## Effect of combined ATG13 and PHO81 deletion on the Saccharomyces cerevisiae proteome under phosphate starvation

A W303 yeast strain lacking both ATG13 and PHO81 was compared with wild type after both were starved of phosphate. Atg13 is a regulatory subunit of the Atg1 kinase complex that initiates autophagy. Pho81 inhibits the Pho80–Pho85 kinase so that phosphate-starvation (PHO) genes can be induced. Proteins were quantified from the non-phosphorylated peptides left after phosphopeptide enrichment.

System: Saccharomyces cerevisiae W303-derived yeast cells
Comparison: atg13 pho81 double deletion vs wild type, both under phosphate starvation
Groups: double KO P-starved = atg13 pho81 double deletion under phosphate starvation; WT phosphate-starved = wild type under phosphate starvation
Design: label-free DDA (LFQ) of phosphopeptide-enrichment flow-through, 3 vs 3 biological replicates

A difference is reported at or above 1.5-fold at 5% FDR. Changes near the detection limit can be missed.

Of 3203 proteins compared, 96 were higher and 177 lower in “double KO P-starved” than in “WT phosphate-starved”.

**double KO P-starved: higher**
gene,fold_change,replicates_agreeing
PDR12,10×,3/3
SNZ1,9.8×,3/3
DAL7,5.1×,3/3
STE2,3.9×,3/3
YGP1,2.7×,3/3
TY2B-DR2/TY2B-OR2,2.6×,3/3
ZRT1,2.6×,3/3
ARO10,2.6×,3/3
GLY1,2.5×,3/3
URA2,2.5×,3/3
BNA2,2.5×,3/3
ARG4,2.5×,3/3
DLD3,2.4×,3/3
CPA2,2.4×,3/3
ARG1,2.2×,3/3
MET10,2.2×,3/3
ADH5,2.2×,3/3
CAR1,2.1×,3/3
CPA1,2.1×,3/3
GTT2,2.1×,3/3
BNA1,2.1×,3/3
HOM3,2×,3/3
YMC2,2×,3/3
SNZ2/SNZ3,2×,3/3
UTH1,1.9×,3/3
MAE1,1.9×,3/3
YKL033W-A,1.9×,3/3
ARG7,1.9×,3/3
ILV2,1.9×,3/3
MET3,1.9×,3/3
SRY1,1.9×,3/3
ACS1,1.9×,3/3
MET5,1.9×,3/3
YAT2,1.9×,3/3
PDC5,1.9×,3/3
NRK1,1.9×,3/3
CIT2,1.9×,3/3
YHI9,1.9×,3/3
ASN1,1.9×,3/3
YLR460C,1.8×,3/3
STR3,1.8×,3/3
TY1B-LR3,1.8×,3/3
GDH1,1.8×,3/3
PHO3,1.8×,3/3
ARO9,1.8×,3/3
BAT2,1.8×,3/3
GGC1,1.7×,3/3
HOM2,1.7×,3/3
RTK1,1.7×,3/3
AAH1,1.7×,3/3
THI72/THI7,1.7×,3/3
ODC2,1.7×,3/3
IDP1,1.7×,3/3
LYS1,1.7×,3/3
ICL1,1.7×,3/3
SER1,1.7×,3/3
SAM4,1.7×,3/3
HIS5,1.7×,3/3
SCW10,1.7×,3/3
YCR087C-A,1.7×,3/3
ORT1,1.6×,3/3
ECM16,1.6×,3/3
UMP1,1.6×,3/3
GCV2,1.6×,3/3
ATP17,1.6×,3/3
SRP40,1.6×,3/3
REE1,1.6×,3/3
ILV1,1.6×,3/3
ARG3,1.6×,3/3
MET14,1.6×,3/3
BOL3,1.6×,3/3
MNN5,1.6×,3/3
VAR1,1.6×,3/3
ADH6,1.6×,3/3
OCT1,1.6×,3/3
RHO5,1.6×,3/3
HIS7,1.6×,3/3
ADH4,1.6×,3/3
HXT3,1.5×,3/3
TRP2,1.5×,3/3
"ARG5,6",1.5×,3/3
ILV6,1.5×,3/3
RHO4,1.5×,3/3
MST1,1.5×,3/3
ARO1,1.5×,3/3
LEU9,1.5×,3/3
LYS4,1.5×,3/3
CMC2,1.5×,3/3
PXP2,1.5×,3/3
LYS2,1.5×,3/3
UTP25,1.5×,3/3
ADE1,1.5×,3/3

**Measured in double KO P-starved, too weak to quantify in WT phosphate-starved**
symbol,replicates_detected
NOP15,3/3
YGL117W,3/3
NUP42,3/3
RSA3,3/3

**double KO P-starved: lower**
symbol,fold_change,replicates_agreeing
PHO5,1700×,3/3
PHO11/PHO12,110×,3/3
PDC6,68×,2/2
VTC3,35×,3/3
GRE1,21×,3/3
VTC1,8.9×,3/3
YDL218W,8.7×,3/3
SIP18,8.6×,3/3
VTC4,8.3×,3/3
FMP16,8.3×,3/3
YHR033W,8×,3/3
GND2,5.5×,3/3
SPG4,4.7×,3/3
HXT5,4.5×,3/3
VTC2,4.3×,3/3
GDE1,4.1×,3/3
CAT2,4×,3/3
FMP45,3.9×,3/3
HBT1,3.7×,3/3
YGR201C,3.7×,3/3
TKL2,3.3×,3/3
PHO8,3.3×,3/3
PST1,3.2×,3/3
PAI3,3×,3/3
CTT1,2.8×,3/3
HSP30,2.8×,3/3
MAF1,2.8×,3/3
ATH1,2.7×,3/3
YNL194C,2.6×,3/3
MDH2,2.6×,3/3
CBF1,2.6×,3/3
YNL195C,2.6×,3/3
ACB1,2.5×,3/3
AFI1,2.5×,3/3
STF2,2.5×,3/3
POT1,2.5×,3/3
TMA10,2.5×,3/3
FMP40,2.5×,3/3
TFS1,2.4×,3/3
PIG2,2.4×,3/3
SOL4,2.4×,3/3
ALD3,2.4×,3/3
PBI2,2.4×,3/3
ALR1,2.3×,3/3
AVT1,2.3×,3/3
YNL208W,2.3×,3/3
BDH2,2.3×,3/3
RTC3,2.3×,3/3
PHO86,2.2×,3/3
YDL199C,2.2×,3/3
ICS2,2.2×,3/3
YKL107W,2.2×,3/3
YCL012C,2.1×,3/3
SDT1,2.1×,3/3
SLO1,2.1×,3/3
PMA2,2.1×,3/3
MEH1,2.1×,3/3
ERR1/ERR2/ERR3,2.1×,3/3
GAD1,2.1×,3/3
VIP1,2.1×,3/3
CHA1,2.1×,3/3
YBR085C-A,2.1×,3/3
GPH1,2.1×,3/3
TSL1,2×,3/3
HSP32/SNO4,2×,3/3
HSP12,2×,3/3
YPR127W,2×,3/3
YJR096W,2×,3/3
GLO1,2×,3/3
GRX2,1.9×,3/3
ELO2,1.9×,3/3
KNS1,1.9×,3/3
PGM2,1.9×,3/3
DDP1,1.9×,3/3
UIP4,1.9×,3/3
DDR48,1.9×,3/3
YNL115C,1.9×,3/3
YMR196W,1.9×,3/3
YMR090W,1.9×,3/3
GPM2,1.9×,3/3
PAH1,1.9×,3/3
GCY1,1.8×,3/3
MSC1,1.8×,3/3
SKN1,1.8×,3/3
APE3,1.8×,3/3
GRX1,1.8×,3/3
YDR461C-A,1.8×,3/3
SKG3,1.8×,2/2
KCS1,1.8×,3/3
GRX6,1.8×,3/3
YKL091C,1.8×,3/3
DCS2,1.7×,3/3
GLK1,1.7×,3/3
YIL055C,1.7×,3/3
NCE102,1.7×,3/3
TRX1,1.7×,3/3
GRE2,1.7×,3/3
YBR241C,1.7×,2/2
PFK26,1.7×,3/3
GPA2,1.7×,3/3
MDV1,1.7×,3/3
ECM38,1.7×,3/3
RTN2,1.7×,3/3
SSA3,1.7×,3/3
MCR1,1.7×,3/3
YGL185C,1.7×,3/3
MDS3,1.7×,3/3
YPK9,1.7×,3/3
YPL150W,1.7×,2/2
YBR062C,1.7×,3/3
COX26,1.7×,3/3
INP51,1.7×,3/3
RLP7,1.7×,3/3
INM1,1.7×,3/3
SMF3,1.7×,3/3
HMF1,1.7×,3/3
DPP1,1.6×,3/3
YHR138C,1.6×,3/3
ISN1,1.6×,3/3
TRX2,1.6×,3/3
RNR2,1.6×,3/3
PET10,1.6×,3/3
TFB1,1.6×,3/3
SRX1,1.6×,3/3
NCA3,1.6×,3/3
UGP1,1.6×,3/3
HAA1,1.6×,3/3
ROD1,1.6×,3/3
ALD4,1.6×,3/3
EXG1,1.6×,3/3
TPS2,1.6×,3/3
MAG2,1.6×,3/3
PIC2,1.6×,3/3
ADP1,1.6×,3/3
LAM4,1.6×,3/3
CTS1,1.6×,3/3
HUB1,1.6×,3/3
RFS1,1.6×,3/3
DSE4,1.6×,3/3
CWH41,1.6×,3/3
RPC11,1.6×,2/2
WTM1,1.6×,3/3
YER079W,1.6×,3/3
UBC5,1.6×,2/2
RGI1,1.6×,3/3
COX19,1.6×,3/3
DAP2,1.5×,3/3
YGR127W,1.5×,3/3
RUP1,1.5×,3/3
VNX1,1.5×,3/3
SSL2,1.5×,3/3
XKS1,1.5×,3/3
MTD1,1.5×,3/3
SMT3,1.5×,3/3
HFD1,1.5×,3/3
IRC24,1.5×,3/3
RNR4,1.5×,3/3
YDR239C,1.5×,3/3
GUT2,1.5×,3/3
YPL247C,1.5×,3/3
NNR1,1.5×,3/3
OSH7,1.5×,3/3
EIS1,1.5×,3/3
IRC15,1.5×,2/2
SPC2,1.5×,3/3
AAD16,1.5×,3/3
PYK2,1.5×,3/3

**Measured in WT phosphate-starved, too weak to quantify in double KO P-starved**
symbol,replicates_detected
PHO84,3/3
INH1,3/3
PHO81,3/3
GIT1,3/3
PHM7,3/3
FMP30,3/3
CTF19,3/3
THI4,3/3
PNS1,3/3
PIR3,3/3

PHO regulon products are prominent among the decreases: the acid phosphatases PHO5 and PHO11/PHO12, PHO8, VTC subunits, and PHO84, which is not detected in the double mutant. The pattern closely resembles that of PHO81 deletion alone, so it reflects mainly the loss of Pho81. Arginine biosynthesis enzymes and SNZ1 are among the increases.